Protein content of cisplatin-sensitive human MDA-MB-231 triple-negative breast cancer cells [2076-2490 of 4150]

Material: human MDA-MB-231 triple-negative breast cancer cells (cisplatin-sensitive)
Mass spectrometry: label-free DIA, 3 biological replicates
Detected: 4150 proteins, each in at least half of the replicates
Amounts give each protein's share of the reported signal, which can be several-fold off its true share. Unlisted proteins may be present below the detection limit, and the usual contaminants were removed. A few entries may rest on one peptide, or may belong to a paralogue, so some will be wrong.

2076. IWS1 Protein IWS1 homolog — 50 ppm
2077. PPP6C Serine/threonine-protein phosphatase 6 catalytic subunit — 50 ppm
2078. DDX50 ATP-dependent RNA helicase DDX50 — 50 ppm
2079. DYNC1LI2 Cytoplasmic dynein 1 light intermediate chain 2 — 50 ppm
2080. C9orf78 Splicing factor C9orf78 — 50 ppm
2081. TST Thiosulfate sulfurtransferase — 50 ppm
2082. NXF1 Nuclear RNA export factor 1 — 50 ppm
2083. KDM1A Lysine-specific histone demethylase 1A — 50 ppm
2084. HEXB Beta-hexosaminidase subunit beta — 50 ppm
2085. PRRC2A Protein PRRC2A — 50 ppm
2086. ABR Active breakpoint cluster region-related protein — 50 ppm
2087. NOP14 Nucleolar protein 14 — 50 ppm
2088. EXOSC2 Exosome complex component RRP4 — 49 ppm
2089. PPME1 Protein phosphatase methylesterase 1 — 49 ppm
2090. YME1L1 ATP-dependent zinc metalloprotease YME1L1 — 49 ppm
2091. UBFD1 Ubiquitin domain-containing protein UBFD1 — 49 ppm
2092. NIBAN2 Protein Niban 2 — 49 ppm
2093. CMTR1 Cap-specific mRNA (nucleoside-2'-O-)-methyltransferase 1 — 49 ppm
2094. WASF2 Actin-binding protein WASF2 — 49 ppm
2095. COBLL1 Cordon-bleu protein-like 1 — 49 ppm
2096. RPS6KB1 Ribosomal protein S6 kinase beta-1 — 49 ppm
2097. CALD1 Caldesmon — 49 ppm
2098. ZNF512 Zinc finger protein 512 — 49 ppm
2099. CIT Citron Rho-interacting kinase — 49 ppm
2100. ZNF330 Zinc finger protein 330 — 49 ppm
2101. ACTR1B Beta-centractin — 49 ppm
2102. SDHD Succinate dehydrogenase [ubiquinone] cytochrome b small subunit, mitochondrial — 49 ppm
2103. SLC12A4 Solute carrier family 12 member 4 — 49 ppm
2104. RASA1 Ras GTPase-activating protein 1 — 49 ppm
2105. HPCA Neuron-specific calcium-binding protein hippocalcin — 49 ppm
2106. CTPS2 CTP synthase 2 — 49 ppm
2107. LSM14A Protein LSM14 homolog A — 49 ppm
2108. BCL7C B-cell CLL/lymphoma 7 protein family member C — 49 ppm
2109. MIX23 Protein MIX23 — 49 ppm
2110. CDC123 Translation initiation factor eIF2 assembly protein — 49 ppm
2111. KCNAB2 Voltage-gated potassium channel subunit beta-2 — 48 ppm
2112. NDUFA9 NADH dehydrogenase [ubiquinone] 1 alpha subcomplex subunit 9, mitochondrial — 48 ppm
2113. FAM91A1 Protein FAM91A1 — 48 ppm
2114. NFKB2 Nuclear factor NF-kappa-B p100 subunit — 48 ppm
2115. BCAS2 Pre-mRNA-splicing factor SPF27 — 48 ppm
2116. UBE2S Ubiquitin-conjugating enzyme E2 S — 48 ppm
2117. GSS Glutathione synthetase — 48 ppm
2118. NDUFB7 NADH dehydrogenase [ubiquinone] 1 beta subcomplex subunit 7 — 48 ppm
2119. RIC8A Chaperone Ric-8A — 48 ppm
2120. GHITM Growth hormone-inducible transmembrane protein — 48 ppm
2121. HSPG2 Basement membrane-specific heparan sulfate proteoglycan core protein — 48 ppm
2122. UBE2R2 Ubiquitin-conjugating enzyme E2 R2 — 48 ppm
2123. PAM16 Mitochondrial import inner membrane translocase subunit TIM16 — 48 ppm
2124. CLASP1 CLIP-associating protein 1 — 48 ppm
2125. POLD2 DNA polymerase delta subunit 2 — 48 ppm
2126. MIA2 Melanoma inhibitory activity protein 2 — 48 ppm
2127. ACSL5 Long-chain-fatty-acid--CoA ligase 5 — 48 ppm
2128. DNM3 Dynamin-3 — 48 ppm
2129. SEPTIN5 Septin-5 — 48 ppm
2130. AKR1C2 Aldo-keto reductase family 1 member C2 — 48 ppm
2131. GGA1 ADP-ribosylation factor-binding protein GGA1 — 48 ppm
2132. UBLCP1 Ubiquitin-like domain-containing CTD phosphatase 1 — 48 ppm
2133. MSRB3 Methionine-R-sulfoxide reductase B3 — 48 ppm
2134. AFDN Afadin — 48 ppm
2135. HMGCS1 Hydroxymethylglutaryl-CoA synthase, cytoplasmic — 48 ppm
2136. RBM12 RNA-binding protein 12 — 47 ppm
2137. RBM5 RNA-binding protein 5 — 47 ppm
2138. CWF19L1 CWF19-like protein 1 — 47 ppm
2139. GGT3P/GGT1/GGT2P Putative glutathione hydrolase 3 proenzyme — 47 ppm
2140. CCDC12 Coiled-coil domain-containing protein 12 — 47 ppm
2141. PML Protein PML — 47 ppm
2142. NUDCD3 NudC domain-containing protein 3 — 47 ppm
2143. GIGYF2 GRB10-interacting GYF protein 2 — 47 ppm
2144. ADD3 Gamma-adducin — 47 ppm
2145. MRPL19 Large ribosomal subunit protein bL19m — 47 ppm
2146. HAGH Hydroxyacylglutathione hydrolase, mitochondrial — 47 ppm
2147. RCN1 Reticulocalbin-1 — 47 ppm
2148. WDR46 WD repeat-containing protein 46 — 47 ppm
2149. FADS1 Acyl-CoA (8-3)-desaturase — 47 ppm
2150. GALM Galactose mutarotase — 47 ppm
2151. CELF1 CUGBP Elav-like family member 1 — 47 ppm
2152. CSRP2 Cysteine and glycine-rich protein 2 — 47 ppm
2153. MRPS16 Small ribosomal subunit protein bS16m — 47 ppm
2154. RBM27 RNA-binding protein 27 — 47 ppm
2155. MRE11 Double-strand break repair protein MRE11 — 47 ppm
2156. AIMP2 Aminoacyl tRNA synthase complex-interacting multifunctional protein 2 — 47 ppm
2157. TRMT2A tRNA (uracil-5-)-methyltransferase homolog A — 47 ppm
2158. DNAJC11 DnaJ homolog subfamily C member 11 — 47 ppm
2159. GATD3 Glutamine amidotransferase-like class 1 domain-containing protein 3, mitochondrial — 47 ppm
2160. CRNKL1 Crooked neck-like protein 1 — 47 ppm
2161. SLC11A1 Natural resistance-associated macrophage protein 1 — 47 ppm
2162. GATAD2A Transcriptional repressor p66-alpha — 47 ppm
2163. ALDH7A1 Alpha-aminoadipic semialdehyde dehydrogenase — 47 ppm
2164. COX17 Cytochrome c oxidase copper chaperone — 47 ppm
2165. WASHC4 WASH complex subunit 4 — 47 ppm
2166. CCDC88A Girdin — 47 ppm
2167. ATAD3A ATPase family AAA domain-containing protein 3A — 47 ppm
2168. PARVB Beta-parvin — 46 ppm
2169. MYO1D Unconventional myosin-Id — 46 ppm
2170. ACBD3 Golgi resident protein GCP60 — 46 ppm
2171. GBA1 Lysosomal acid glucosylceramidase — 46 ppm
2172. ARL1 ADP-ribosylation factor-like protein 1 — 46 ppm
2173. COX14 Cytochrome c oxidase assembly protein COX14 — 46 ppm
2174. CTCF Transcriptional repressor CTCF — 46 ppm
2175. EMC4 ER membrane protein complex subunit 4 — 46 ppm
2176. NAA40 N-alpha-acetyltransferase 40 — 46 ppm
2177. GCLC Glutamate--cysteine ligase catalytic subunit — 46 ppm
2178. HSD17B11 Estradiol 17-beta-dehydrogenase 11 — 46 ppm
2179. RABGAP1 Rab GTPase-activating protein 1 — 46 ppm
2180. PPAN Suppressor of SWI4 1 homolog — 46 ppm
2181. RBM22 Pre-mRNA-splicing factor RBM22 — 46 ppm
2182. STAG1 Cohesin subunit SA-1 — 46 ppm
2183. HMOX1 Heme oxygenase 1 — 46 ppm
2184. SCRIB Protein scribble homolog — 46 ppm
2185. MYO1E Unconventional myosin-Ie — 46 ppm
2186. ALDH1A1 Aldehyde dehydrogenase 1A1 — 46 ppm
2187. RBM34 RNA-binding protein 34 — 46 ppm
2188. POLD3 DNA polymerase delta subunit 3 — 46 ppm
2189. PTPN9 Tyrosine-protein phosphatase non-receptor type 9 — 46 ppm
2190. PPIG Peptidyl-prolyl cis-trans isomerase G — 46 ppm
2191. INTS7 Integrator complex subunit 7 — 46 ppm
2192. SLTM SAFB-like transcription modulator — 46 ppm
2193. PDS5B Sister chromatid cohesion protein PDS5 homolog B — 45 ppm
2194. DDX20 Probable ATP-dependent RNA helicase DDX20 — 45 ppm
2195. ELP2 Elongator complex protein 2 — 45 ppm
2196. UFL1 E3 UFM1-protein ligase 1 — 45 ppm
2197. RALA Ras-related protein Ral-A — 45 ppm
2198. SCAMP1 Secretory carrier-associated membrane protein 1 — 45 ppm
2199. MTCH1 Mitochondrial carrier homolog 1 — 45 ppm
2200. SRP19 Signal recognition particle 19 kDa protein — 45 ppm
2201. IRF2BP2 Interferon regulatory factor 2-binding protein 2 — 45 ppm
2202. LARP4 La-related protein 4 — 45 ppm
2203. HID1 Protein HID1 — 45 ppm
2204. MAN2A1 Alpha-mannosidase 2 — 45 ppm
2205. AGAP3 Arf-GAP with GTPase, ANK repeat and PH domain-containing protein 3 — 45 ppm
2206. SLC25A22 Mitochondrial glutamate carrier 1 — 45 ppm
2207. COPG2 Coatomer subunit gamma-2 — 45 ppm
2208. APP Amyloid-beta precursor protein — 45 ppm
2209. WDR11 WD repeat-containing protein 11 — 45 ppm
2210. XPO7 Exportin-7 — 45 ppm
2211. MRPL17 Large ribosomal subunit protein bL17m — 45 ppm
2212. NRF1 Nuclear respiratory factor 1 — 45 ppm
2213. CSNK1A1 Casein kinase I isoform alpha — 45 ppm
2214. TIMM22 Mitochondrial import inner membrane translocase subunit Tim22 — 45 ppm
2215. EDC3 Enhancer of mRNA-decapping protein 3 — 45 ppm
2216. RPA3 Replication protein A 14 kDa subunit — 45 ppm
2217. BROX BRO1 domain-containing protein BROX — 44 ppm
2218. PRKCD Protein kinase C delta type — 44 ppm
2219. NUP85 Nuclear pore complex protein Nup85 — 44 ppm
2220. TRIM47 E3 ubiquitin-protein ligase TRIM47 — 44 ppm
2221. EIF2B2 Translation initiation factor eIF2B subunit beta — 44 ppm
2222. MAZ Myc-associated zinc finger protein — 44 ppm
2223. PEX5 Peroxisomal targeting signal 1 receptor — 44 ppm
2224. CHMP3 Charged multivesicular body protein 3 — 44 ppm
2225. SMYD5 Protein-lysine N-trimethyltransferase SMYD5 — 44 ppm
2226. GABPA GA-binding protein alpha chain — 44 ppm
2227. NUDT9 ADP-ribose pyrophosphatase, mitochondrial — 44 ppm
2228. NAA30 N-alpha-acetyltransferase 30 — 44 ppm
2229. TOR1AIP2 Torsin-1A-interacting protein 2, isoform IFRG15 — 44 ppm
2230. HSD17B10 3-hydroxyacyl-CoA dehydrogenase type-2 — 44 ppm
2231. EZH2 Histone-lysine N-methyltransferase EZH2 — 44 ppm
2232. PALM2AKAP2 PALM2-AKAP2 fusion protein — 44 ppm
2233. AQR RNA helicase aquarius — 44 ppm
2234. TXNDC9 Thioredoxin domain-containing protein 9 — 44 ppm
2235. NFKB1 Nuclear factor NF-kappa-B p105 subunit — 44 ppm
2236. CNOT9 CCR4-NOT transcription complex subunit 9 — 44 ppm
2237. NENF Neudesin — 44 ppm
2238. NUP62 Nuclear pore glycoprotein p62 — 44 ppm
2239. MIEN1 Migration and invasion enhancer 1 — 44 ppm
2240. BLVRA Biliverdin reductase A — 44 ppm
2241. DDX52 Probable ATP-dependent RNA helicase DDX52 — 44 ppm
2242. MDN1 Midasin — 44 ppm
2243. KIFAP3 Kinesin-associated protein 3 — 44 ppm
2244. EML4 Echinoderm microtubule-associated protein-like 4 — 44 ppm
2245. CARNMT1 Carnosine N-methyltransferase — 44 ppm
2246. FRG1 Protein FRG1 — 44 ppm
2247. BAX Apoptosis regulator BAX — 44 ppm
2248. RABGEF1 Rab5 GDP/GTP exchange factor — 44 ppm
2249. AFG2A ATPase family gene 2 protein homolog A — 44 ppm
2250. RAB32 Ras-related protein Rab-32 — 44 ppm
2251. HERC4 Probable E3 ubiquitin-protein ligase HERC4 — 43 ppm
2252. RER1 Protein RER1 — 43 ppm
2253. ELMO2 Engulfment and cell motility protein 2 — 43 ppm
2254. UBE2J1 Ubiquitin-conjugating enzyme E2 J1 — 43 ppm
2255. PMPCA Mitochondrial-processing peptidase subunit alpha — 43 ppm
2256. BAIAP2 BAR/IMD domain-containing adapter protein 2 — 43 ppm
2257. PDCL3 Phosducin-like protein 3 — 43 ppm
2258. RTF1 RNA polymerase-associated protein RTF1 homolog — 43 ppm
2259. TSC22D1 TSC22 domain family protein 1 — 43 ppm
2260. CYSTM1 Cysteine-rich and transmembrane domain-containing protein 1 — 43 ppm
2261. YLPM1 YLP motif-containing protein 1 — 43 ppm
2262. PPP4R2 Serine/threonine-protein phosphatase 4 regulatory subunit 2 — 43 ppm
2263. MMUT Methylmalonyl-CoA mutase, mitochondrial — 43 ppm
2264. NAV1 Neuron navigator 1 — 43 ppm
2265. ABHD16A Phosphatidylserine lipase ABHD16A — 43 ppm
2266. RBM26 RNA-binding protein 26 — 43 ppm
2267. PEX19 Peroxisomal biogenesis factor 19 — 43 ppm
2268. CNOT8 CCR4-NOT transcription complex subunit 8 — 43 ppm
2269. FKBP10 Peptidyl-prolyl cis-trans isomerase FKBP10 — 43 ppm
2270. PLCH1 1-phosphatidylinositol 4,5-bisphosphate phosphodiesterase eta-1 — 43 ppm
2271. DAB2 Disabled homolog 2 — 43 ppm
2272. LSM2 U6 snRNA-associated Sm-like protein LSm2 — 43 ppm
2273. GTF2B Transcription initiation factor IIB — 43 ppm
2274. MYEF2 Myelin expression factor 2 — 43 ppm
2275. SAMD4A Protein Smaug homolog 1 — 43 ppm
2276. SLC6A9 Sodium- and chloride-dependent glycine transporter 1 — 43 ppm
2277. RABEP2 Rab GTPase-binding effector protein 2 — 42 ppm
2278. DHX16 Pre-mRNA-splicing factor ATP-dependent RNA helicase DHX16 — 42 ppm
2279. RCL1 RNA 3'-terminal phosphate cyclase-like protein — 42 ppm
2280. CCDC50 Coiled-coil domain-containing protein 50 — 42 ppm
2281. BRIX1 Ribosome biogenesis protein BRX1 homolog — 42 ppm
2282. CDK4 Cyclin-dependent kinase 4 — 42 ppm
2283. NUP54 Nucleoporin p54 — 42 ppm
2284. NGDN Neuroguidin — 42 ppm
2285. SNRPA U1 small nuclear ribonucleoprotein A — 42 ppm
2286. HTATSF1 17S U2 SnRNP complex component HTATSF1 — 42 ppm
2287. HEXIM1 Protein HEXIM1 — 42 ppm
2288. DNAJB6 DnaJ homolog subfamily B member 6 — 42 ppm
2289. NAPB Beta-soluble NSF attachment protein — 42 ppm
2290. CCDC93 Coiled-coil domain-containing protein 93 — 42 ppm
2291. ERMP1 Endoplasmic reticulum metallopeptidase 1 — 42 ppm
2292. RILPL1 RILP-like protein 1 — 42 ppm
2293. ERGIC3 Endoplasmic reticulum-Golgi intermediate compartment protein 3 — 42 ppm
2294. SCAF11 Protein SCAF11 — 42 ppm
2295. RAP2A Ras-related protein Rap-2a — 42 ppm
2296. CMAS N-acylneuraminate cytidylyltransferase — 42 ppm
2297. ABCB1 ATP-dependent translocase ABCB1 — 42 ppm
2298. MRPL39 Large ribosomal subunit protein mL39 — 42 ppm
2299. WDR36 WD repeat-containing protein 36 — 42 ppm
2300. MCC Colorectal mutant cancer protein — 42 ppm
2301. WDR18 WD repeat-containing protein 18 — 42 ppm
2302. AP3M1 AP-3 complex subunit mu-1 — 41 ppm
2303. MKI67 Proliferation marker protein Ki-67 — 41 ppm
2304. MORF4L2 Mortality factor 4-like protein 2 — 41 ppm
2305. WDHD1 WD repeat and HMG-box DNA-binding protein 1 — 41 ppm
2306. POGLUT2 Protein O-glucosyltransferase 2 — 41 ppm
2307. SF3B4 Splicing factor 3B subunit 4 — 41 ppm
2308. ARFIP2 Arfaptin-2 — 41 ppm
2309. GK Glycerol kinase — 41 ppm
2310. DTYMK Thymidylate kinase — 41 ppm
2311. NAGK N-acetyl-D-glucosamine kinase — 41 ppm
2312. PPP6R3 Serine/threonine-protein phosphatase 6 regulatory subunit 3 — 41 ppm
2313. ITM2B Integral membrane protein 2B — 41 ppm
2314. ZW10 Centromere/kinetochore protein zw10 homolog — 41 ppm
2315. INTS1 Integrator complex subunit 1 — 41 ppm
2316. OTUD6B Deubiquitinase OTUD6B — 41 ppm
2317. CTSB Cathepsin B — 41 ppm
2318. RRAS Ras-related protein R-Ras — 41 ppm
2319. RBM10 RNA-binding protein 10 — 41 ppm
2320. GNAQ Guanine nucleotide-binding protein G(q) subunit alpha — 41 ppm
2321. DDX10 Probable ATP-dependent RNA helicase DDX10 — 41 ppm
2322. PRP4K Serine/threonine-protein kinase PRP4 homolog — 41 ppm
2323. HCLS1 Hematopoietic lineage cell-specific protein — 41 ppm
2324. NT5DC3 5'-nucleotidase domain-containing protein 3 — 41 ppm
2325. ARMC8 Armadillo repeat-containing protein 8 — 41 ppm
2326. PDLIM2 PDZ and LIM domain protein 2 — 41 ppm
2327. ABRAXAS2 BRISC complex subunit Abraxas 2 — 41 ppm
2328. TLE3 Transducin-like enhancer protein 3 — 41 ppm
2329. GEMIN5 Gem-associated protein 5 — 41 ppm
2330. UTP6 U3 small nucleolar RNA-associated protein 6 homolog — 41 ppm
2331. MRPL41 Large ribosomal subunit protein mL41 — 41 ppm
2332. POLA1 DNA polymerase alpha catalytic subunit — 41 ppm
2333. PDK3 [Pyruvate dehydrogenase (acetyl-transferring)] kinase isozyme 3, mitochondrial — 41 ppm
2334. ABCB7 Iron-sulfur clusters transporter ABCB7, mitochondrial — 41 ppm
2335. WDFY1 WD repeat and FYVE domain-containing protein 1 — 41 ppm
2336. EMC3 ER membrane protein complex subunit 3 — 41 ppm
2337. ATPAF2 ATP synthase mitochondrial F1 complex assembly factor 2 — 41 ppm
2338. GRK2 Beta-adrenergic receptor kinase 1 — 41 ppm
2339. TTC27 Tetratricopeptide repeat protein 27 — 40 ppm
2340. MYO6 Unconventional myosin-VI — 40 ppm
2341. COG5 Conserved oligomeric Golgi complex subunit 5 — 40 ppm
2342. MRPL34 Large ribosomal subunit protein bL34m — 40 ppm
2343. ATL3 Atlastin-3 — 40 ppm
2344. TRMT10C tRNA methyltransferase 10 homolog C — 40 ppm
2345. PPFIA1 Liprin-alpha-1 — 40 ppm
2346. SLC27A4 Long-chain fatty acid transport protein 4 — 40 ppm
2347. RABGGTA Geranylgeranyl transferase type-2 subunit alpha — 40 ppm
2348. ROCK2 Rho-associated protein kinase 2 — 40 ppm
2349. POLR1A DNA-directed RNA polymerase I subunit RPA1 — 40 ppm
2350. LAMTOR2 Ragulator complex protein LAMTOR2 — 40 ppm
2351. DDX41 Probable ATP-dependent RNA helicase DDX41 — 40 ppm
2352. G3BP2 Ras GTPase-activating protein-binding protein 2 — 40 ppm
2353. PIP4K2A Phosphatidylinositol 5-phosphate 4-kinase type-2 alpha — 40 ppm
2354. LRRC41 Leucine-rich repeat-containing protein 41 — 40 ppm
2355. GIPC1 PDZ domain-containing protein GIPC1 — 40 ppm
2356. CDCA3 Cell division cycle-associated protein 3 — 40 ppm
2357. TNRC6A Trinucleotide repeat-containing gene 6A protein — 40 ppm
2358. SREK1 Splicing regulatory glutamine/lysine-rich protein 1 — 40 ppm
2359. TANC1 Protein TANC1 — 40 ppm
2360. MRPL13 Large ribosomal subunit protein uL13m — 40 ppm
2361. MFAP1 Microfibrillar-associated protein 1 — 40 ppm
2362. YRDC Threonylcarbamoyl-AMP synthase — 40 ppm
2363. TMX2 Thioredoxin-related transmembrane protein 2 — 40 ppm
2364. RPTOR Regulatory-associated protein of mTOR — 40 ppm
2365. PPM1F Protein phosphatase 1F — 40 ppm
2366. PITRM1 Presequence protease, mitochondrial — 40 ppm
2367. RPL7L1 Ribosomal protein uL30-like — 40 ppm
2368. NDUFS2 NADH dehydrogenase [ubiquinone] iron-sulfur protein 2, mitochondrial — 40 ppm
2369. NT5C3A Cytosolic 5'-nucleotidase 3A — 40 ppm
2370. LSG1 Large subunit GTPase 1 homolog — 40 ppm
2371. NAGA Alpha-N-acetylgalactosaminidase — 40 ppm
2372. WBP11 WW domain-binding protein 11 — 40 ppm
2373. ABCD3 ATP-binding cassette sub-family D member 3 — 40 ppm
2374. POM121C/POM121 Nuclear envelope pore membrane protein POM 121C — 39 ppm
2375. RPL39/RPL39P5 Large ribosomal subunit protein eL39 — 39 ppm
2376. SRGAP2 SLIT-ROBO Rho GTPase-activating protein 2 — 39 ppm
2377. CLPTM1L Lipid scramblase CLPTM1L — 39 ppm
2378. ISY1 Pre-mRNA-splicing factor ISY1 homolog — 39 ppm
2379. RDH13 Retinol dehydrogenase 13 — 39 ppm
2380. CLASP2 CLIP-associating protein 2 — 39 ppm
2381. COMMD2 COMM domain-containing protein 2 — 39 ppm
2382. BAZ1A Bromodomain adjacent to zinc finger domain protein 1A — 39 ppm
2383. ADO 2-aminoethanethiol dioxygenase — 39 ppm
2384. TEX10 Testis-expressed protein 10 — 39 ppm
2385. PYM1 Partner of Y14 and mago — 39 ppm
2386. EEF1AKMT1 EEF1A lysine methyltransferase 1 — 39 ppm
2387. ANKHD1 Ankyrin repeat and KH domain-containing protein 1 — 39 ppm
2388. DNAJB4 DnaJ homolog subfamily B member 4 — 39 ppm
2389. PATL1 Protein PAT1 homolog 1 — 39 ppm
2390. CLPTM1 Putative lipid scramblase CLPTM1 — 39 ppm
2391. FAM120A Constitutive coactivator of PPAR-gamma-like protein 1 — 39 ppm
2392. WDR74 WD repeat-containing protein 74 — 39 ppm
2393. YTHDC1 YTH domain-containing protein 1 — 39 ppm
2394. NFAT5 Nuclear factor of activated T-cells 5 — 39 ppm
2395. STRN3 Striatin-3 — 39 ppm
2396. PRUNE2 Protein prune homolog 2 — 39 ppm
2397. TRAPPC5 Trafficking protein particle complex subunit 5 — 39 ppm
2398. HSDL2 Hydroxysteroid dehydrogenase-like protein 2 — 39 ppm
2399. EPS15 Epidermal growth factor receptor substrate 15 — 39 ppm
2400. ACSL4 Long-chain-fatty-acid--CoA ligase 4 — 39 ppm
2401. MRPS17 Small ribosomal subunit protein uS17m — 39 ppm
2402. TNS3 Tensin-3 — 39 ppm
2403. STXBP3 Syntaxin-binding protein 3 — 38 ppm
2404. ADAM10 Disintegrin and metalloproteinase domain-containing protein 10 — 38 ppm
2405. TIMM8B Mitochondrial import inner membrane translocase subunit Tim8 B — 38 ppm
2406. TBL2 Transducin beta-like protein 2 — 38 ppm
2407. DLGAP4 Disks large-associated protein 4 — 38 ppm
2408. PI4KA Phosphatidylinositol 4-kinase alpha — 38 ppm
2409. CDC42BPB Serine/threonine-protein kinase MRCK beta — 38 ppm
2410. STK10 Serine/threonine-protein kinase 10 — 38 ppm
2411. TRAPPC13 Trafficking protein particle complex subunit 13 — 38 ppm
2412. ARPC1A Actin-related protein 2/3 complex subunit 1A — 38 ppm
2413. FAM162A Protein FAM162A — 38 ppm
2414. CIAO2B Cytosolic iron-sulfur assembly component 2B — 38 ppm
2415. SEPHS1 Selenide, water dikinase 1 — 38 ppm
2416. CHMP7 Charged multivesicular body protein 7 — 38 ppm
2417. ANKRD46 Ankyrin repeat domain-containing protein 46 — 38 ppm
2418. MARK2 Serine/threonine-protein kinase MARK2 — 38 ppm
2419. SCARB2 Lysosome membrane protein 2 — 38 ppm
2420. LPCAT1 Lysophosphatidylcholine acyltransferase 1 — 38 ppm
2421. METTL16 RNA N(6)-adenosine-methyltransferase METTL16 — 38 ppm
2422. RBPJ Recombining binding protein suppressor of hairless — 38 ppm
2423. EIPR1 EARP and GARP complex-interacting protein 1 — 38 ppm
2424. RFC1 Replication factor C subunit 1 — 38 ppm
2425. HSD17B8 (3R)-3-hydroxyacyl-CoA dehydrogenase — 38 ppm
2426. PPP2R1B Serine/threonine-protein phosphatase 2A 65 kDa regulatory subunit A beta isoform — 38 ppm
2427. CEBPZ CCAAT/enhancer-binding protein zeta — 38 ppm
2428. HACD3 Very-long-chain (3R)-3-hydroxyacyl-CoA dehydratase 3 — 38 ppm
2429. PSME3IP1 PSME3-interacting protein — 38 ppm
2430. ATXN2 Ataxin-2 — 38 ppm
2431. CCDC47 PAT complex subunit CCDC47 — 38 ppm
2432. MRPL27 Large ribosomal subunit protein bL27m — 38 ppm
2433. VAC14 Protein VAC14 homolog — 38 ppm
2434. THOC2 THO complex subunit 2 — 38 ppm
2435. PIAS1 E3 SUMO-protein ligase PIAS1 — 38 ppm
2436. PELO Protein pelota homolog — 38 ppm
2437. OTUD7B OTU domain-containing protein 7B — 38 ppm
2438. NMT2 Glycylpeptide N-tetradecanoyltransferase 2 — 38 ppm
2439. MAP4K4 Mitogen-activated protein kinase kinase kinase kinase 4 — 38 ppm
2440. VPS16 Vacuolar protein sorting-associated protein 16 homolog — 38 ppm
2441. CTNNA1 Catenin alpha-1 — 38 ppm
2442. SPRYD7 SPRY domain-containing protein 7 — 38 ppm
2443. GYG1 Glycogenin-1 — 38 ppm
2444. PNKD Probable thioesterase PNKD — 37 ppm
2445. UBE2G2 Ubiquitin-conjugating enzyme E2 G2 — 37 ppm
2446. ABCB8 Mitochondrial potassium channel ATP-binding subunit — 37 ppm
2447. BTAF1 TATA-binding protein-associated factor 172 — 37 ppm
2448. PKN2 Serine/threonine-protein kinase N2 — 37 ppm
2449. UTP4 U3 small nucleolar RNA-associated protein 4 homolog — 37 ppm
2450. JAGN1 Protein jagunal homolog 1 — 37 ppm
2451. NRBP1 Nuclear receptor-binding protein — 37 ppm
2452. LRRFIP1 Leucine-rich repeat flightless-interacting protein 1 — 37 ppm
2453. PPIL3 Peptidyl-prolyl cis-trans isomerase-like 3 — 37 ppm
2454. PIGT GPI-anchor transamidase component PIGT — 37 ppm
2455. STIM2 Stromal interaction molecule 2 — 37 ppm
2456. NRP2 Neuropilin-2 — 37 ppm
2457. NR3C1 Glucocorticoid receptor — 37 ppm
2458. AGFG1 Arf-GAP domain and FG repeat-containing protein 1 — 37 ppm
2459. LTN1 E3 ubiquitin-protein ligase listerin — 37 ppm
2460. CEP170 Centrosomal protein of 170 kDa — 37 ppm
2461. MRPL53 Large ribosomal subunit protein mL53 — 37 ppm
2462. AURKA Aurora kinase A — 37 ppm
2463. OXR1 Oxidation resistance protein 1 — 37 ppm
2464. AKT1 RAC-alpha serine/threonine-protein kinase — 37 ppm
2465. BAG5 BAG family molecular chaperone regulator 5 — 37 ppm
2466. UTRN Utrophin — 37 ppm
2467. SMPD4 Sphingomyelin phosphodiesterase 4 — 37 ppm
2468. NUCB2 Nucleobindin-2 — 37 ppm
2469. NCOA4 Nuclear receptor coactivator 4 — 37 ppm
2470. PNPT1 Polyribonucleotide nucleotidyltransferase 1, mitochondrial — 37 ppm
2471. GNE Bifunctional UDP-N-acetylglucosamine 2-epimerase/N-acetylmannosamine kinase — 37 ppm
2472. LANCL1 Glutathione S-transferase LANCL1 — 37 ppm
2473. ALKBH3 Alpha-ketoglutarate-dependent dioxygenase alkB homolog 3 — 37 ppm
2474. ADAM9 Disintegrin and metalloproteinase domain-containing protein 9 — 37 ppm
2475. KRI1 Protein KRI1 homolog — 37 ppm
2476. RABEP1 Rab GTPase-binding effector protein 1 — 37 ppm
2477. CDC23 Cell division cycle protein 23 homolog — 37 ppm
2478. RGPD1/RGPD2 RANBP2-like and GRIP domain-containing protein 1 — 37 ppm
2479. HSPA13 Heat shock 70 kDa protein 13 — 37 ppm
2480. DDX31 ATP-dependent DNA helicase DDX31 — 37 ppm
2481. GRSF1 G-rich sequence factor 1 — 37 ppm
2482. TXNRD3 Thioredoxin reductase 3 — 37 ppm
2483. PTK2 Focal adhesion kinase 1 — 37 ppm
2484. MPRIP Myosin phosphatase Rho-interacting protein — 36 ppm
2485. CCDC43 Coiled-coil domain-containing protein 43 — 36 ppm
2486. DDX49 Probable ATP-dependent RNA helicase DDX49 — 36 ppm
2487. LYAR Cell growth-regulating nucleolar protein — 36 ppm
2488. MON2 Protein MON2 homolog — 36 ppm
2489. BRD2 Bromodomain-containing protein 2 — 36 ppm
2490. DNAJC25 DnaJ homolog subfamily C member 25 — 36 ppm